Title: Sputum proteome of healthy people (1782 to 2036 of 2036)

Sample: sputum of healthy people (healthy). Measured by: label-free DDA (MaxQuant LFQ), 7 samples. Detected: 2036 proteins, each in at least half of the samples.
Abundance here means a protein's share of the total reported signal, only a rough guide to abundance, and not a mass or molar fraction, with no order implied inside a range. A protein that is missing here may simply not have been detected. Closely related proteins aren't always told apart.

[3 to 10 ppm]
Symbol,Name
AARS1,"Alanine--tRNA ligase, cytoplasmic"
ABHD11,sn-1-specific diacylglycerol lipase ABHD11
ABHD14B,Putative protein-lysine deacylase ABHD14B
ACE,Angiotensin-converting enzyme
ACOT8,Acyl-coenzyme A thioesterase 8
ACOT9,"Acyl-coenzyme A thioesterase 9, mitochondrial"
ACP1,Low molecular weight phosphotyrosine protein phosphatase
ADD3,Gamma-adducin
AFG3L2,Mitochondrial inner membrane m-AAA protease component AFG3L2
AGL,Glycogen debranching enzyme
AGPS,"Alkyldihydroxyacetonephosphate synthase, peroxisomal"
AIMP2,Aminoacyl tRNA synthase complex-interacting multifunctional protein 2
AIP,AH receptor-interacting protein
AK8,Adenylate kinase 8
ALDH16A1,Aldehyde dehydrogenase family 16 member A1
ANKRD13A,Ankyrin repeat domain-containing protein 13A
APAF1,Apoptotic protease-activating factor 1
APBB1IP,Amyloid beta A4 precursor protein-binding family B member 1-interacting protein
APOBEC3A/APOBEC3B,DNA dC->dU-editing enzyme APOBEC-3A
ARHGAP45,Rho GTPase-activating protein 45
ARHGAP9,Rho GTPase-activating protein 9
ARHGEF2,Rho guanine nucleotide exchange factor 2
ARL1,ADP-ribosylation factor-like protein 1
ARRB2,Beta-arrestin-2
ASAP1,"Arf-GAP with SH3 domain, ANK repeat and PH domain-containing protein 1"
ATAD3A,ATPase family AAA domain-containing protein 3A
ATG4B,Cysteine protease ATG4B
BARGIN/SH3BP1,Bargin
BAX,Apoptosis regulator BAX
BLTP1,Bridge-like lipid transfer protein family member 1
BTK,Tyrosine-protein kinase BTK
CAD,Multifunctional protein CAD
CAMSAP1,Calmodulin-regulated spectrin-associated protein 1
CARS1,"Cysteine--tRNA ligase, cytoplasmic"
CASP1,Caspase-1
CASP10,Caspase-10
CCDC88B,Coiled-coil domain-containing protein 88B
CCNDBP1,Cyclin-D1-binding protein 1
CD177,CD177 antigen
CD5L,CD5 antigen-like
CDIPT,CDP-diacylglycerol--inositol 3-phosphatidyltransferase
CHCHD3,MICOS complex subunit MIC19
CLEC12A,C-type lectin domain family 12 member A
CLIC6,Chloride intracellular channel protein 6
CNOT1,CCR4-NOT transcription complex subunit 1
CORO7,Coronin-7
CPT1A,"Carnitine O-palmitoyltransferase 1, liver isoform"
CRKL,Crk-like protein
CTPS2,CTP synthase 2
CUL2,Cullin-2
CYSRT1,Cysteine-rich tail protein 1
DCPS,m7GpppX diphosphatase
DDX5,Probable ATP-dependent RNA helicase DDX5
DERA,Deoxyribose-phosphate aldolase
DHRS9,Dehydrogenase/reductase SDR family member 9
DNAJC13,DnaJ homolog subfamily C member 13
DOCK2,Dedicator of cytokinesis protein 2
DPM1,Dolichol-phosphate mannosyltransferase subunit 1
DTYMK,Thymidylate kinase
DUOX1,Dual oxidase 1
DYNC1LI1,Cytoplasmic dynein 1 light intermediate chain 1
DYNC2H1,Cytoplasmic dynein 2 heavy chain 1
ECI1,"Enoyl-CoA delta isomerase 1, mitochondrial"
ECPAS,Proteasome adapter and scaffold protein ECM29
EIF2A,Eukaryotic translation initiation factor 2A
EIF3I,Eukaryotic translation initiation factor 3 subunit I
EIF3K,Eukaryotic translation initiation factor 3 subunit K
ELMO1,Engulfment and cell motility protein 1
EML4,Echinoderm microtubule-associated protein-like 4
EPX,Eosinophil peroxidase
F2,Prothrombin
FCAR,Immunoglobulin alpha Fc receptor
FLOT1,Flotillin-1
FUBP1,Far upstream element-binding protein 1
GMDS,"GDP-mannose 4,6 dehydratase"
GMPPB,Mannose-1-phosphate guanylyltransferase catalytic subunit beta
GPRC5C,G-protein coupled receptor family C group 5 member C
GSDMD,Gasdermin-D
GSTM2,Glutathione S-transferase Mu 2
HCK,Tyrosine-protein kinase HCK
HGS,Hepatocyte growth factor-regulated tyrosine kinase substrate
HLA-C,"HLA class I histocompatibility antigen, C alpha chain"
HNRNPA3,Heterogeneous nuclear ribonucleoprotein A3
HSPG2,Basement membrane-specific heparan sulfate proteoglycan core protein
IARS2,"Isoleucine--tRNA ligase, mitochondrial"
IFI16,Gamma-interferon-inducible protein 16
IFI35,Interferon-induced 35 kDa protein
IFT172,Intraflagellar transport protein 172 homolog
IGFALS,Insulin-like growth factor-binding protein complex acid labile subunit
IGLV6-57,Immunoglobulin lambda variable 6-57
ILK,Scaffold protein ILK
INPP5D,"Phosphatidylinositol 3,4,5-trisphosphate 5-phosphatase 1"
ISOC1,Isochorismatase domain-containing protein 1
ITGAX,Integrin alpha-X
ITPRIP,"Inositol 1,4,5-trisphosphate receptor-interacting protein"
LCP2,Lymphocyte cytosolic protein 2
LILRB2,Leukocyte immunoglobulin-like receptor subfamily B member 2
LPCAT3,Lysophospholipid acyltransferase 5
LRRK2,Leucine-rich repeat serine/threonine-protein kinase 2
LSM6,U6 snRNA-associated Sm-like protein LSm6
LSM8,U6 snRNA-associated Sm-like protein LSm8
LSS,Lanosterol synthase
LTB4R,Leukotriene B4 receptor 1
MCU,"Calcium uniporter protein, mitochondrial"
MGAT5,"Alpha-1,6-mannosylglycoprotein 6-beta-N-acetylglucosaminyltransferase A"
MON2,Protein MON2 homolog
NBEAL2,Neurobeachin-like protein 2
NCKAP1L,Nck-associated protein 1-like
NDUFAB1,"Acyl carrier protein, mitochondrial"
NEK9,Serine/threonine-protein kinase Nek9
NFKB1,Nuclear factor NF-kappa-B p105 subunit
NHERF2,Na(+)/H(+) exchange regulatory cofactor NHE-RF2
NLRC4,NLR family CARD domain-containing protein 4
NMI,N-myc-interactor
NQO2,Ribosyldihydronicotinamide dehydrogenase [quinone]
OGA,Protein O-GlcNAcase
OTULINL,Inactive ubiquitin thioesterase OTULINL
PAK2,Serine/threonine-protein kinase PAK 2
PARVG,Gamma-parvin
PGP,Glycerol-3-phosphate phosphatase
PLAA,Phospholipase A-2-activating protein
PLBD2,Putative phospholipase B-like 2
PLCG2,"1-phosphatidylinositol 4,5-bisphosphate phosphodiesterase gamma-2"
PLEK,Pleckstrin
PLEKHO2,Pleckstrin homology domain-containing family O member 2
PPP2R5C,Serine/threonine-protein phosphatase 2A 56 kDa regulatory subunit gamma isoform
PPP3R1,Calcineurin subunit B type 1
PRELP,Prolargin
PREX1,"Phosphatidylinositol 3,4,5-trisphosphate-dependent Rac exchanger 1 protein"
PRKAA1,5'-AMP-activated protein kinase catalytic subunit alpha-1
PRKAG1,5'-AMP-activated protein kinase subunit gamma-1
PRKAR1A,cAMP-dependent protein kinase type I-alpha regulatory subunit
PRKCD,Protein kinase C delta type
PROS1,Vitamin K-dependent protein S
PRPF4,U4/U6 small nuclear ribonucleoprotein Prp4
PRPF8,Pre-mRNA-processing-splicing factor 8
PRSS57,Serine protease 57
PSAT1,Phosphoserine aminotransferase
PSMB5,Proteasome subunit beta type-5
PSMB8,Proteasome subunit beta type-8
PSMD9,26S proteasome non-ATPase regulatory subunit 9
PTPRJ,Receptor-type tyrosine-protein phosphatase eta
PXN,Paxillin
RAB24,Ras-related protein Rab-24
RAB35,Ras-related protein Rab-35
RAB44,Ras-related protein Rab-44
RAB9A,Ras-related protein Rab-9A
RAP2B,Ras-related protein Rap-2b
RASAL3,RAS protein activator like-3
RASSF5,Ras association domain-containing protein 5
RCC2,Protein RCC2
RGS14,Regulator of G-protein signaling 14
RMDN1,Regulator of microtubule dynamics protein 1
RPS6KA3,Ribosomal protein S6 kinase alpha-3
SART3,"Spliceosome associated factor 3, U4/U6 recycling protein"
SDHB,"Succinate dehydrogenase [ubiquinone] iron-sulfur subunit, mitochondrial"
SEC11A,Signal peptidase complex catalytic subunit SEC11A
SEC13,Protein SEC13 homolog
SERPINB12,Serpin B12
SF3B3,Splicing factor 3B subunit 3
SFXN1,Sideroflexin-1
SHMT2,"Serine hydroxymethyltransferase, mitochondrial"
SIPA1,Signal-induced proliferation-associated protein 1
SLC17A5,Sialin
SLC25A20,Mitochondrial carnitine/acylcarnitine carrier protein
SLC25A4,ADP/ATP translocase 1
SLC5A8,Sodium-coupled monocarboxylate transporter 1
SMC1A,Structural maintenance of chromosomes protein 1A
SNAP29,Synaptosomal-associated protein 29
SNRPD2,Small nuclear ribonucleoprotein Sm D2
SORL1,Sortilin-related receptor
SPCS2,Signal peptidase complex subunit 2
SRC,Proto-oncogene tyrosine-protein kinase Src
ST3GAL1,"CMP-N-acetylneuraminate-beta-galactosamide-alpha-2,3-sialyltransferase 1"
ST6GAL1,"Beta-galactoside alpha-2,6-sialyltransferase 1"
STAT3,Signal transducer and activator of transcription 3
STAT5B,Signal transducer and activator of transcription 5B
STT3B,Dolichyl-diphosphooligosaccharide--protein glycosyltransferase subunit STT3B
SWAP70,Switch-associated protein 70
TAP1,Antigen peptide transporter 1
TAPBP,Tapasin
THEMIS2,Protein THEMIS2
TIAL1/TIA1,Nucleolysin TIAR
TICAM2/TMED7,TIR domain-containing adapter molecule 2
TKFC,Triokinase/FMN cyclase
TLR2,Toll-like receptor 2
TM9SF4,Transmembrane 9 superfamily member 4
TMEM205,Transmembrane protein 205
TMX4,Thioredoxin-related transmembrane protein 4
TNPO3,Transportin-3
TOMM40,Mitochondrial import receptor subunit TOM40 homolog
TPP2,Tripeptidyl-peptidase 2
TRADD,Tumor necrosis factor receptor type 1-associated DEATH domain protein
TRAP1,"Heat shock protein 75 kDa, mitochondrial"
TRAPPC3,Trafficking protein particle complex subunit 3
TRIM22,E3 ubiquitin-protein ligase TRIM22
TRIM23,E3 ubiquitin-protein ligase TRIM23
TRIP12,E3 ubiquitin-protein ligase TRIP12
TSFM,"Elongation factor Ts, mitochondrial"
UBE2I,SUMO-conjugating enzyme UBC9
UBLCP1,Ubiquitin-like domain-containing CTD phosphatase 1
UCHL5,Ubiquitin carboxyl-terminal hydrolase isozyme L5
UGGT1,UDP-glucose:glycoprotein glucosyltransferase 1
UGT1A6/UGT1A9/UGT1A5/…,UDP-glucuronosyltransferase 1A6
UMPS,Uridine 5'-monophosphate synthase
USP39,Ubiquitin carboxyl-terminal hydrolase 39
VAMP7,Vesicle-associated membrane protein 7
VAV1,Proto-oncogene vav
VNN1,Pantetheinase
WASHC5,WASH complex subunit 5
XPO7,Exportin-7
ZC3HAV1,Zinc finger CCCH-type antiviral protein 1
ZMPSTE24,CAAX prenyl protease 1 homolog

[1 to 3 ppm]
Gene name,Protein name
ARHGEF1,Rho guanine nucleotide exchange factor 1
ATP8A1,Phospholipid-transporting ATPase IA
ATP9A,Probable phospholipid-transporting ATPase IIA
C1orf87,Uncharacterized protein C1orf87
C7,Complement component C7
CA4,Carbonic anhydrase 4
CDHR3,Cadherin-related family member 3
CRLF3,Cytokine receptor-like factor 3
ESYT2,Extended synaptotagmin-2
EVI2B,Protein EVI2B
EVI5,Ecotropic viral integration site 5 protein homolog
FRK,Tyrosine-protein kinase FRK
GRK2,Beta-adrenergic receptor kinase 1
GRK6,G protein-coupled receptor kinase 6
KCNAB2,Voltage-gated potassium channel subunit beta-2
LYST,Lysosomal-trafficking regulator
MAN2B1,Lysosomal alpha-mannosidase
MICAL1,[F-actin]-monooxygenase MICAL1
MYO1B,Unconventional myosin-Ib
MYO1G,Unconventional myosin-Ig
MYO9B,Unconventional myosin-IXb
NUP155,Nuclear pore complex protein Nup155
NUP210,Nuclear pore membrane glycoprotein 210
PRG2,Bone marrow proteoglycan
RAB32,Ras-related protein Rab-32
RRAGC/RRAGD,Ras-related GTP-binding protein C
SAMM50,Sorting and assembly machinery component 50 homolog
SNRNP200,U5 small nuclear ribonucleoprotein 200 kDa helicase
SNX27,Sorting nexin-27
STAT6,Signal transducer and activator of transcription 6
STING1,Stimulator of interferon genes protein
SYK,Tyrosine-protein kinase SYK
TOR1A,Torsin-1A
TPM1,Tropomyosin alpha-1 chain
UBA7,Ubiquitin-like modifier-activating enzyme 7
UNC13D,Protein unc-13 homolog D
VPS39,Vam6/Vps39-like protein

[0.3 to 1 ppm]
Symbol,Protein
CBL,E3 ubiquitin-protein ligase CBL
PTK2B,Protein-tyrosine kinase 2-beta
SPG21,Maspardin
VAPA,Vesicle-associated membrane protein-associated protein A

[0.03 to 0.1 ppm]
Gene,Description
COL1A1,Collagen alpha-1(I) chain